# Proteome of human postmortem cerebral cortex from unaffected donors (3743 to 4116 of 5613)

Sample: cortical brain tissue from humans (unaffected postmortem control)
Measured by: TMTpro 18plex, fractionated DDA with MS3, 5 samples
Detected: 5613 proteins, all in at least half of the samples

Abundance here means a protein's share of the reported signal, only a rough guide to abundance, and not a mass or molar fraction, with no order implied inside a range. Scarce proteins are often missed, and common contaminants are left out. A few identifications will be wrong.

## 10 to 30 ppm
ADH4 [P08319]
AGTPBP1 [Q9UPW5]
ARAP1 [Q96P48]
ARPC1B [O15143]
ART3 [Q13508]
ATG5 [Q9H1Y0]
BCAS2 [O75934]
BOD1L1 [Q8NFC6]
BORCS7 [Q96B45]
BRCC3 [P46736]
C4A [P0C0L4]
CACNB1 [Q02641]
CACNG2 [Q9Y698]
CARMIL2 [Q6F5E8]
CCSAP [Q6IQ19]
CLNS1A [P54105]
CNR1 [P21554]
COMMD3 [Q9UBI1]
COMMD7 [Q86VX2]
COQ10B [Q9H8M1]
CPEB2 [Q7Z5Q1]
CPTP [Q5TA50]
CROCC [Q5TZA2]
CSNK1G3 [Q9Y6M4]
CYTH2 [Q99418]
DDHD1 [Q8NEL9]
DHTKD1 [Q96HY7]
DNAL1 [Q4LDG9]
EFR3A [Q14156]
EMC2 [Q15006]
FAAH [O00519]
FAM120B [Q96EK7]
GBF1 [Q92538]
GOLGA7 [Q7Z5G4]
GUF1 [Q8N442]
HHATL [Q9HCP6]
HTATSF1 [O43719]
IFIT1 [P09914]
IFIT5 [Q13325]
IGLV1-51 [P01701]
ITGA7 [Q13683]
ITIH5 [Q86UX2]
JAKMIP2 [Q96AA8]
KSR2 [Q6VAB6]
LAMA4 [Q16363]
LIMA1 [Q9UHB6]
LMCD1 [Q9NZU5]
MFSD4A [Q8N468]
MLST8 [Q9BVC4]
MOCS2 [O96007]
MRPL13 [Q9BYD1]
MRPL16 [Q9NX20]
MRPL46 [Q9H2W6]
MYH8/MYH13/MYH1/… [P13535]
NARS2 [Q96I59]
NEK7 [Q8TDX7]
NRP2 [O60462]
NT5C2 [P49902]
NTRK3 [Q16288]
OGFR [Q9NZT2]
PDZD11 [Q5EBL8]
PEX14 [O75381]
PHYHD1 [Q5SRE7]
PI4K2A [Q9BTU6]
PITPNM1 [O00562]
PKIG [Q9Y2B9]
R3HDM2 [Q9Y2K5]
RAB13 [P51153]
RBP4 [P02753]
RCAN1 [P53805]
RILPL1 [Q5EBL4]
RMC1 [Q96DM3]
RPS6KB1 [P23443]
RTN4IP1 [Q8WWV3]
RTN4RL2 [Q86UN3]
SCPEP1 [Q9HB40]
SDSL [Q96GA7]
SIK3 [Q9Y2K2]
SLC25A10 [Q9UBX3]
SLC25A18 [Q9H1K4]
SNRPF [P62306]
SQSTM1 [Q13501]
TAOK2 [Q9UL54]
TFIP11 [Q9UBB9]
THEM6 [Q8WUY1]
TMED4 [Q7Z7H5]
TMEM205 [Q6UW68]
TMEM70 [Q9BUB7]
TNPO3 [Q9Y5L0]
TPBG [Q13641]
TPMT [P51580]
TRAPPC12 [Q8WVT3]
TRAPPC13 [A5PLN9]
TSPO [P30536]
TTC19 [Q6DKK2]
UBA52 [P62987]
UBL4A [P11441]
USP25 [Q9UHP3]
ZNF365 [Q70YC5]

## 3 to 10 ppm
AACS [Q86V21]
AAMP [Q13685]
ACP2 [P11117]
ADCY9 [O60503]
AFM [P43652]
AKT1/AKT2 [P31749]
AMDHD2 [Q9Y303]
ANKRD24 [Q8TF21]
ANO6 [Q4KMQ2]
APIP [Q96GX9]
ARHGAP12 [Q8IWW6]
ARPP21 [Q9UBL0]
ATOSA [Q32MH5]
BCS1L [Q9Y276]
BID [P55957]
BSDC1 [Q9NW68]
C12orf57 [Q99622]
C1QC [P02747]
C5 [P01031]
C9 [P02748]
CAMK2N1 [Q7Z7J9]
CBL [P22681]
CCAR1 [Q8IX12]
CD151 [P48509]
CD82 [P27701]
CDC16 [Q13042]
CDC37L1 [Q7L3B6]
CDH20 [Q9HBT6]
CDH6 [P55285]
CDK11B/CDK11A [P21127]
CDK18 [Q07002]
CFAP36 [Q96G28]
CHMP4A [Q9BY43]
CHRM1 [P11229]
CHTOP [Q9Y3Y2]
CLDND1 [Q9NY35]
CNDP1 [Q96KN2]
CNOT3 [O75175]
CNPY2 [Q9Y2B0]
COMMD2 [Q86X83]
COMMD5 [Q9GZQ3]
COPG2 [Q9UBF2]
CRHBP [P24387]
CTPS2 [Q9NRF8]
CYP51A1 [Q16850]
DCAKD [Q8WVC6]
DENND10/DENND10P1 [Q8TCE6]
DENND1A [Q8TEH3]
DHRS11 [Q6UWP2]
DIP2A [Q14689]
DKC1 [O60832]
DNAJC16 [Q9Y2G8]
DOCK7 [Q96N67]
DPCD [Q9BVM2]
DPP9 [Q86TI2]
DPY30 [Q9C005]
DRG2 [P55039]
DTYMK [P23919]
DYRK1A [Q13627]
ECSIT [Q9BQ95]
EDIL3 [O43854]
EIF2B2 [P49770]
ELAVL2 [Q12926]
ELP3 [Q9H9T3]
EML1 [O00423]
EML4 [Q9HC35]
EML6 [Q6ZMW3]
ENO3 [P13929]
ENTPD3 [O75355]
EPHB6 [O15197]
ERBIN [Q96RT1]
EXD2 [Q9NVH0]
FABP1 [P07148]
FAM107B [Q9H098]
FAM91A1 [Q658Y4]
FBLL1 [A6NHQ2]
FKBP1B [P68106]
FNTA [P49354]
GALE [Q14376]
GALM [Q96C23]
GAN [Q9H2C0]
GIGYF2 [Q6Y7W6]
GLB1 [P16278]
GNG13 [Q9P2W3]
GOLGB1 [Q14789]
GOLPH3 [Q9H4A6]
GOSR2 [O14653]
GPR107 [Q5VW38]
GRIK3 [Q13003]
GSDME [O60443]
GSKIP [Q9P0R6]
HCLS1 [P14317]
HEATR5B [Q9P2D3]
HMGB3 [O15347]
HPD [P32754]
HSD17B7 [P56937]
IGFBP5 [P24593]
IGFBP7 [Q16270]
IGHG4 [P01861]
IGHV2-5 [P01817]
IGKV3-15/IGKV3D-15/IGKV3D-7 [P01624]
IKBKG [Q9Y6K9]
IMPACT [Q9P2X3]
INSR [P06213]
IRAG1 [Q9Y6F6]
ISG15 [P05161]
ITGAM [P11215]
JAKMIP1 [Q96N16]
KCNC2 [Q96PR1]
KCND3 [Q9UK17]
KIF13B [Q9NQT8]
KIF22 [Q14807]
KLHL22 [Q53GT1]
KNDC1 [Q76NI1]
LBR [Q14739]
LDHD [Q86WU2]
LGI3 [Q8N145]
LIMS2 [Q7Z4I7]
LIPE [Q05469]
LMF2 [Q9BU23]
LMTK3 [Q96Q04]
LRRTM1 [Q86UE6]
LSS [P48449]
LUC7L3 [O95232]
LYRM1 [O43325]
LYSMD2 [Q8IV50]
LYZ [P61626]
MAGI3 [Q5TCQ9]
MAN2B1 [O00754]
MAN2C1 [Q9NTJ4]
MAPK1IP1L [Q8NDC0]
MARK3 [P27448]
METAP1 [P53582]
Mgu [P10746]
MIA2/CTAGE1/CTAGE4/… [Q96PC5]
MMAA [Q8IVH4]
MOSPD2 [Q8NHP6]
MRPL22 [Q9NWU5]
MRPL47 [Q9HD33]
MRPL9 [Q9BYD2]
MRPS16 [Q9Y3D3]
MSL1 [Q68DK7]
MT1E/MT1L/MT1B [P04732]
MTIF3 [Q9H2K0]
MTM1 [Q13496]
MTMR6 [Q9Y217]
MTMR7 [Q9Y216]
MTRES1 [Q9P0P8]
MYG1 [Q9HB07]
NAT8L [Q8N9F0]
NDUFB2 [O95178]
NEK9 [Q8TD19]
NINJ2 [Q9NZG7]
NRDC [O43847]
NTMT1 [Q9BV86]
NUP58 [Q9BVL2]
NWD2 [Q9ULI1]
ODR4 [Q5SWX8]
OSBP2 [Q969R2]
P2RY12 [Q9H244]
PCDH10 [Q9P2E7]
PCDH19 [Q8TAB3]
PCDHAC2 [Q9Y5I4]
PCM1 [Q15154]
PCYOX1L [Q8NBM8]
PDE6D [O43924]
PDK4 [Q16654]
PDLIM3 [Q53GG5]
PDLIM7 [Q9NR12]
PDS5B [Q9NTI5]
PDYN [P01213]
PECAM1 [P16284]
PELO [Q9BRX2]
PIGS [Q96S52]
PIP5K1A [Q99755]
PISD [Q9UG56]
PLCH2 [O75038]
PNMA2 [Q9UL42]
POLDIP2 [Q9Y2S7]
POLR2B [P30876]
PPM1K [Q8N3J5]
PPP1CC [P36873]
PPP3CC [P48454]
PRKG1 [Q13976]
PTPRG [P23470]
PTPRT [O14522]
PYM1 [Q9BRP8]
RAB9B [Q9NP90]
RABGAP1L [Q5R372]
RABGGTB [P53611]
RBM10 [P98175]
RCC2 [Q9P258]
RER1 [O15258]
RGS10 [O43665]
RNF126 [Q9BV68]
RPRD1B [Q9NQG5]
SCAMP4 [Q969E2]
SDC2 [P34741]
SDC3 [O75056]
SDHAF4 [Q5VUM1]
SEC11C [Q9BY50]
SEC61B [P60468]
SELENOW [P63302]
SEMA4A [Q9H3S1]
SGSM1 [Q2NKQ1]
SH2D5 [Q6ZV89]
SHISA9 [B4DS77]
SIPA1L2 [Q9P2F8]
SLC1A1 [P43005]
SLC39A6 [Q13433]
SLC9A7 [Q96T83]
SMARCA5 [O60264]
SNAP23 [O00161]
SNF8 [Q96H20]
SNRNP40 [Q96DI7]
SPAST [Q9UBP0]
SPIRE1 [Q08AE8]
SPON1 [Q9HCB6]
SPRED2 [Q7Z698]
SRP19 [P09132]
STARD10 [Q9Y365]
STAT6 [P42226]
STRBP [Q96SI9]
STX18 [Q9P2W9]
STX8 [Q9UNK0]
SUMF2 [Q8NBJ7]
SURF4 [O15260]
SYNE2 [Q8WXH0]
TACC2 [O95359]
TAMM41 [Q96BW9]
TARS3 [A2RTX5]
TBC1D4 [O60343]
TCEAL6 [Q6IPX3]
TCEAL7 [Q9BRU2]
TGFBRAP1 [Q8WUH2]
TIMM22 [Q9Y584]
TIMM29 [Q9BSF4]
TIMP2 [P16035]
TMEM11 [P17152]
TMEM163 [Q8TC26]
TMEM178B [H3BS89]
TMEM181 [Q9P2C4]
TMEM263 [Q8WUH6]
TMEM33 [P57088]
TMEM94 [Q12767]
TMX2 [Q9Y320]
TP53RK [Q96S44]
TRA2A [Q13595]
TRMT112 [Q9UI30]
TSC22D4 [Q9Y3Q8]
TTBK1 [Q5TCY1]
TTC39C [Q8N584]
TUSC2 [O75896]
TUSC3 [Q13454]
TXLNA [P40222]
TYRO3 [Q06418]
UAP1 [Q16222]
UBE3B [Q7Z3V4]
UBL3 [O95164]
UBL5 [Q9BZL1]
UBTF [P17480]
USE1 [Q9NZ43]
USP12 [O75317]
USP32 [Q8NFA0]
USP4 [Q13107]
VPS37B [Q9H9H4]
VPS41 [P49754]
WDR41 [Q9HAD4]
YOD1 [Q5VVQ6]
YTHDC2 [Q9H6S0]
ZC3HAV1 [Q7Z2W4]
ZNF638 [Q14966]
ZNF789 [Q5FWF6]
ZNRD2 [O60232]
ZW10 [O43264]